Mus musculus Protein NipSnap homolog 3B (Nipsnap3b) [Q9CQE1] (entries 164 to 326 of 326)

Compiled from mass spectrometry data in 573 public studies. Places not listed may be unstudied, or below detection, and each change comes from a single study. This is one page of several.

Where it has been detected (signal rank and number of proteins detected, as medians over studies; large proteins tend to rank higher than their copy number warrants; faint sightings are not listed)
  Th17 cells [#2400 of 4600 (2 studies, 1700 to 3000)]
  GT1-7 cells [#2200 of 3700 (1 study)]
  MII oocytes [#2600 of 5200 (2 studies, 2500 to 2700)]
  spinal cord stem cell cultures [#2500 of 4900 (1 study)]
  sublingual gland [#2200 of 3900 (1 study)]
  bEnd.3 cells [#2600 of 5300 (2 studies, 2400 to 2900)]
  neural retina [#2800 of 6200 (2 studies, 2400 to 3300)]
  paw skin [#3000 of 6900 (2 studies, 2900 to 3100)]
  ventral tegmental area [#2100 of 3200 (1 study)]
  NIH-3T3 cells [#2500 of 4900 (5 studies, 1300 to 3600)]
  embryonic fibroblasts [#2900 of 6600 (16 studies, middle half 1700 to 3400)]
  leukemia stem cells [#2800 of 6100 (2 studies, 2000 to 3700)]
  cortico-hippocampal neurons [#2200 of 3800 (1 study)]
  immortalized bone marrow-derived macrophages [#2700 of 5700 (2 studies, 2700 to 2800)]
  hippocampal CA pyramidal cell layer [#2200 of 3800 (1 study)]
  cortical thymic epithelial cells [#2000 of 2900 (1 study)]
  synovial fluid cells [#2100 of 3100 (1 study)]
  blood basophils [#2300 of 3700 (1 study)]
  Pfa1 cells [#2400 of 4100 (1 study)]
  prefrontal cortex [#2900 of 5600 (4 studies, 2100 to 3500)]
  heart [#2700 of 5100 (10 studies, middle half 2100 to 3700)]
  lineage-negative bone marrow cells [#2400 of 4000 (1 study)]
  late 1-cell embryo [#2800 of 5200 (2 studies, 2600 to 2900)]
  bone marrow pro/pre-B cells [#2500 of 4200 (1 study)]
  granulosa cells [#2200 of 3200 (1 study)]
  lymph node T cells [#3200 of 7000 (1 study)]
  NSC-34 cells [#3100 of 6300 (1 study)]
  podocytes [#2900 of 5500 (2 studies, 2000 to 3700)]
  cytotoxic T cells [#3200 of 6800 (3 studies, 3000 to 3700)]
  immortalized macrophages [#2700 of 4900 (1 study)]
  striatum [#2900 of 5400 (6 studies, 2000 to 4800)]
  spermatocytes [#3300 of 7000 (1 study)]
  calvaria [#2700 of 4600 (1 study)]
  frontal cortex [#2600 of 4200 (1 study)]
  pancreas [#3500 of 7400 (2 studies, 3300 to 3600)]
  MH22a cells [#3200 of 6300 (1 study)]
  spinal cord macrophages [#3700 of 8400 (1 study)]
  skin [#3000 of 5400 (2 studies, 1800 to 4300)]
  oocytes [#2500 of 3800 (2 studies, 2500 to 2600)]
  thalamus [#3900 of 8800 (1 study)]
  naive CD4+ T cells [#2600 of 3800 (3 studies, 2100 to 2700)]
  small cell lung cancer cells [#3100 of 5700 (1 study)]
  LLC cells [#3100 of 5500 (1 study)]
  spermatogonia [#3600 of 7300 (1 study)]
  Paneth cells (Mus musculus with Salmonella enterica) [#2900 of 4600 (1 study)]
  colon epithelial cells [#2900 of 4700 (5 studies, 940 to 3300)]
  glomerulus [#2800 of 4200 (3 studies, 1800 to 3100)]
  right ventricle [#3000 of 4800 (2 studies, 2800 to 3100)]
  lung tumor [#3100 of 5000 (2 studies, 2700 to 3400)]
  Paneth cells [#3000 of 4600 (1 study)]
  head [#3400 of 5800 (1 study)]
  right atrium [#3300 of 5500 (2 studies, 2900 to 3700)]
  forearm bone [#3600 of 6400 (1 study)]
  Ba/F3 cells [#3100 of 4900 (1 study)]
  gastruloids [#3200 of 5000 (1 study)]
  left ventricle [#3200 of 4800 (3 studies, 2700 to 3800)]
  ML-1 cells [#4000 of 7100 (1 study)]
  liver sinusoidal endothelial cells [#3800 of 6500 (1 study)]
  iKras PDAC cells [#3400 of 5100 (1 study)]
  mIMCD-3 cells [#3200 of 4700 (1 study)]
  BMA3.1A7 cells [#3600 of 5500 (1 study)]
  pelvis [#3800 of 6100 (1 study)]
  round spermatids [#3900 of 6100 (2 studies, 3700 to 4100)]
  MEF cells [#3600 of 5100 (1 study)]
  muscle stem cells [#3900 of 5900 (2 studies, 3200 to 4600)]
  skeletal muscle [#4500 of 7500 (2 studies)]
  mast cells [#4400 of 6600 (1 study)]
  embryo head [#4700 of 7400 (1 study)]
  femur [#4300 of 6200 (1 study)]
  mammary xenograft tumor (Homo sapiens with Mus musculus) [#4900 of 8100 (1 study)]
  pancreatic cancer cells [#4900 of 7100 (1 study)]
  blood progenitor cells [#5300 of 8300 (1 study)]

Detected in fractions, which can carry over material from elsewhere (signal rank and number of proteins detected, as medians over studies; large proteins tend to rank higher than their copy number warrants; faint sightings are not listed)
  C2C12 cells, cytoplasm [#700 of 6900 (1 study)]
  liver, cytoplasm [#720 of 6600 (1 study)]
  primary hepatocytes, culture medium [#480 of 2900 (1 study)]
  liver, mitochondria [#400 of 1900 (6 studies, 260 to 700)]
  bone marrow, membranes [#870 of 8500 (1 study)]
  cortical neuron soma, soma [#800 of 5800 (1 study)]
  brain microvessels, microvascular fragments [#1100 of 9100 (1 study)]
  brain, synaptic vesicles [#690 of 3100 (1 study)]
  liver, membranes [#820 of 3500 (1 study)]
  hippocampus, synaptosomes [#1000 of 4800 (3 studies, 900 to 1700)]
  mesothelial cells, membranes [#1100 of 6000 (1 study)]
  gonadal white adipocytes, culture medium [#1500 of 6900 (1 study)]
  cerebral cortex, synaptosomes [#1600 of 6400 (2 studies, 1000 to 2100)]

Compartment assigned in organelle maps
  mitochondrion (UniProt gives cytoplasm and cytosol) [cortical neurons, liver, E14TG2a cells, RAW264.7 cells]

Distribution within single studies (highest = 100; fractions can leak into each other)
  liver 100, kidney 49, brain 31
  lung 100, spleen 41, kidney 20, thymus 13
  cultured microglia 100, microglia 51, BV-2 cells 34
  liver 100, kidney 35, brain 27
  liver 100, subcutaneous white adipose tissue 70, gonadal adipose tissue 69, kidney 63, down to small intestine 32
  dorsal root ganglion 100, sciatic nerve 75, dorsal spinal cord 65, paw skin 42
  fractions of 4T1 cells: motile vesicles 100, blebbisomes 24, 2800 g pellet 11, large extracellular vesicles 2

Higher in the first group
  secreted proteins in concentrated culture supernatant of mouse 9091 pancreatic cancer cells; trametinib plus nintedanib (7 days) vs untreated: 2.2× (n=3)
  primary B cells from mouse lymph nodes; MYCi361 vs untreated, both activated: 1.6× (n=3)
  mouse Ba/F3 cells expressing FLT3-ITD with the insertion in the juxtamembrane domain; quizartinib (24 h) vs untreated: 1.6× (n=4)
  single pre-implantation mouse embryos; mTOR inhibitor (5 days) vs normal E4.5: 1.8× (n=4)
  FACS-sorted blood progenitor cells from mice; GATA-2 -77 enhancer mutant vs wild type: 1.7× (n=3)
  primary CD4+ T cells from mice transduced with an empty vector; CD3/CD28 activation for 48 h vs non-stimulated, empty vector: 1.6× (n=4)
  mouse embryonic fibroblasts and early iPSC colonies during reprogramming with Yamanaka factors; CYLD-deficient vs wild-type, day 3 of reprogramming: 1.9× (n=3)
  mouse EPP2 pancreatic cancer cells with doxycycline-induced Cas9; Ctu1 knockout vs control, both with 50 nM rapamycin: 1.5× (n=5)
  mouse embryonic stem cell-derived gastruloids; 120 h vs 0 h: 2.2× (n=3)
  heart tissue of mice; heterozygous Chchd10 mutant knock-in vs wild type: 1.5× (n=4)
  Percoll-purified mitochondria from hearts of mice; Polrmt knockout vs control: 2.1× (n=9)
  Percoll-purified mitochondria from hearts of mice; Mterf4 knockout vs control: quantified only in Mterf4 KO (n=4)
  Percoll-purified mitochondria from hearts of mice; Lrpprc knockout vs control: quantified only in Lrpprc KO (n=3)
  Percoll-purified mitochondria from hearts of mice; Twnk knockout vs control: quantified only in Twnk KO (n=3)
  inguinal white adipose tissue of adult male C57BL/6J mice; high-fat diet-induced obesity vs chow-fed control: 2× (n=5)
  mini-gut organoids grown from mouse Lgr5+ intestinal stem cells in Matrigel; differentiated enterocyte-like state (Wnt inhibition with IWP-2) vs crypt-like state (Wnt stimulation with CHIR99021): 2.1× (n=3)
  mini-gut organoids grown in Matrigel from mouse Lgr5+ intestinal stem cells; differentiated (Wnt inhibition, IWP-2) vs crypt-like (Wnt stimulation, CHIR99021): 1.9× (n=3)
  small intestinal organoids from VillinCreER T2 Cdk8 flox/flox Cdk19 knockout mice; 4-OHT-induced Cdk8 deletion (Cdk8/19 knockout) vs ethanol vehicle: 1.6× (n=3)
  liver of male C57BL/6 mice; NPLC0393 vs no NPLC0393, both with CCl4: 1.8× (n=3)
  ultrapure mitochondria isolated from liver of adult male C57BL/6N mice on a chow diet; IMT vs vehicle, both on a chow diet: 1.7× (n=3)
  cultured primary mouse mast cells; IgE and IL-4 vs untreated: 1.6× (n=4)
  mouse embryonic fibroblast (MEF) cells; osmotic stress (sucrose 450 mosm/L, 24 h) vs control medium, both mock transfected: 2× (n=5)
  mouse embryonic fibroblast (MEF) cells; osmotic stress (sucrose 450 mosm/L, 24 h) vs control medium, both Bpgm knockdown: 1.8× (n=5)
  mouse MH22a hepatoma cells; tirapazamine-resistant subline (kept in 5 µM tirapazamine) vs parental line: 1.5× (n=3)
  CD11b-positive microglia isolated from cerebrum of mice; APP NL-G-F knock-in vs wild type, 12 months old: 1.7× (n=3)
  right ventricle of mice; Pkp2 conditional knockout vs control: 1.6× (n=5)
  sorted male germ cells from mouse testis; zygotene vs leptotene spermatocytes: 1.5× (n=3)
  spleen of C57BL/6J mice; 4 weeks vs 1 week of age: 1.6× (n=10)
  superior mesenteric artery of 14-week-old mice; smooth muscle-specific LRP1 knockout vs wild type: 1.7× (n=4)
  testis of six-week-old male C57 mice; NHWD870 (4 mg/kg, 3 weeks) vs untreated: 1.6× (n=3)

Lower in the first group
  primary B cells from mouse lymph nodes; activated vs naive: 2.7× (n=3)
  B cells purified from lymph nodes of adult C57BL/6 mice; anti-IgM (40 h) vs naive: 1.6× (n=3)
  B cells purified from lymph nodes of adult C57BL/6 mice; anti-IgM + anti-CD40 (40 h) vs naive: 1.7× (n=3)
  B cells purified from lymph nodes of adult C57BL/6 mice; anti-IgM + anti-CD40 + IL-4 (40 h) vs naive: 1.8× (n=3)
  B cells purified from lymph nodes of adult C57BL/6 mice; anti-IgM + IL-4 (40 h) vs naive: 1.9× (n=3)
  CD8+ T cells from wild-type mice; CD3/CD28 stimulation for 48 h vs not stimulated, Foxk1 knockout: 2.2× (n=4)
  cultured mouse cells with wild-type ZNG1; Beng50 vs untreated, wild-type cells: 1.5× (n=4)
  in vitro activated cytotoxic T lymphocytes from mouse, maintained in IL-2; Usp30 knockout vs wild type, IL-2 maintained: 9.3× (n=4)
  in vitro activated cytotoxic T lymphocytes from mouse, maintained in IL-2; Usp30 knockout vs wild type, both restimulated with anti-CD3 for 4.5 h: 6.6× (n=4)
  in vitro activated cytotoxic T lymphocytes from mouse, maintained in IL-2; Usp30 knockout vs wild type, both restimulated with anti-CD3 for 4.5 h plus cycloheximide: 6.7× (n=4)
  mouse embryonic stem cells (E14TG2a) differentiated towards epiblast-like cells; 24 h of epiblast-like cell induction vs untreated: 1.5× (n=4)
  mouse embryonic stem cells (E14TG2a) differentiated towards epiblast-like cells; 48 h of epiblast-like cell induction vs untreated: 2.4× (n=4)
  mouse embryonic stem cells (E14TG2a) differentiated towards epiblast-like cells; 72 h of epiblast-like cell induction vs untreated: 2.8× (n=4)
  mouse E14Tg2a embryonic stem cells; serum/LIF steady state vs 2iL ground state: 2.2× (n=3)
  mouse E14Tg2a embryonic stem cells; epiblast-like stem cells (72 h) vs 2iL ground state: 1.7× (n=3)
  mouse E14Tg2a embryonic stem cells; 2iL to serum/LIF for 3 days vs 2iL: 1.6× (n=3)
  female 1.8 XX mouse embryonic stem cells; XO vs XX wild type: 1.6× (n=6)
  epiblast-like cells differentiated for 48 h from mouse J1 embryonic stem cells vs naive mouse J1 embryonic stem cells cultured in 2i/LIF; epiblast-like cells (48 h differentiation) vs naive embryonic stem cells, both wild type: 2.4× (n=3)
  immortalized bone-marrow-derived macrophages from mice; Pam3CSK4 priming then transfected lipid IVa vs untreated: quantified only in Untreated (n=3)
  liver of 1-year-old mice; Fbxl4 knockout vs wild type: 1.6× (n=3)
  liver of male C57BL/6 mice; CCl4 vs olive oil control: 1.5× (n=3)
  cultured primary mouse mast cells; IL-4 and IL-33 vs untreated: 1.6× (n=4)
  oocyte-like cells (mini-oocytes) induced in culture from mouse embryonic stem cells vs fully grown oocytes collected from ovaries of mice; 4F mini-oocytes (day 21) vs in vivo fully grown oocytes: 2.6× (n=3)
  naive CD4+ T cells purified from spleens of mice; 24 h activation with anti-CD3/CD28 vs resting, young mice: 1.7× (n=3)

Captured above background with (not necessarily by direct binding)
  APEX2 proximity-labelling streptavidin pull-downs from mouse C2C12 myoblasts; Twinkle-APEX2 vs empty vector: quantified only in Twinkle-APEX2 (n=3)
  APEX2 proximity-labelling streptavidin pull-downs from mouse C2C12 myoblasts; Twinkle-K320E-APEX2 vs empty vector: quantified only in K320E-APEX2 (n=3)
  antibody-guided proximity-labeling pull-downs from mouse RAW264.7 macrophage cells; SSBP1 antibody vs PABPC1 antibody: 3.1× (n=3)

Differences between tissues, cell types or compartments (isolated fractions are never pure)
  extracellular vesicles from mouse 4T1 breast cancer cells; MoVes vs large EVs: 45× higher (n=3)
  Mus musculus synaptic membranes; cerebellum vs hippocampus, males: 2.2× lower (n=4)
  Mus musculus; cTECs vs mTECs: 1.4× lower (n=3)
  Mus musculus; kidney vs brain: 1.6× higher (n=2)
  Mus musculus nuclear extract; kidney vs liver, ZT4: 2.7× lower (n=3)
  Mus musculus nuclear extract; kidney vs liver, ZT7: 4.6× lower (n=3)
  Mus musculus; liver vs brain: 3.3× higher (n=2)
  Mus musculus; liver vs brain: 3.6× higher (n=2)
  Mus musculus; lung vs kidney: 4.1× higher (n=3)
  Mus musculus nuclear extract; lung vs liver, ZT10: 2.6× lower (n=3)
  Mus musculus; outer nuclear layer vs photoreceptor segments, in control mice: 5.3× lower (n=6)
  Mus musculus; epithelial cell-enriched fraction vs whole jejunum tissue: 2× higher (n=9)
  Mus musculus; thymus vs spleen: 3.6× lower (n=3)